# LOC_Os10g05730 Armadillo/beta-catenin-like repeat family protein, expressed, Oryza sativa [Q33B25]

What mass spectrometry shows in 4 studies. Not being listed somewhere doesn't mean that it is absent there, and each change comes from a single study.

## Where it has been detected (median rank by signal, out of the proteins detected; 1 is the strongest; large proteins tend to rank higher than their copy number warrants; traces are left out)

• leaf  no. 1300 of 4500 (2 studies, 1100 to 1400)
• leaf (Oryza sativa with Magnaporthe oryzae)  no. 1500 of 2300 (1 study)
• seedling  no. 2700 of 4200 (1 study)

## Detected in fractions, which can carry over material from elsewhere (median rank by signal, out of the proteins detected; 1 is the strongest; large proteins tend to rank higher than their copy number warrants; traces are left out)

• shoot, extracellular vesicles  no. 800 of 3900 (1 study)
• shoot, extracellular vesicles (Oryza sativa with Rhizoctonia solani)  no. 990 of 3300 (1 study)